# Neurospora crassa pep-4 (Vacuolar protease A)

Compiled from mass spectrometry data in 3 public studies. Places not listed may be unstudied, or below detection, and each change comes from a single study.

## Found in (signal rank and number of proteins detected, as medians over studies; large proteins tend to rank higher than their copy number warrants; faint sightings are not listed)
  mycelium — #310 of 3600 (1 study)
  conidia — #620 of 3600 (1 study)
  cultured cells — #650 of 3200 (2 studies, 330 to 960)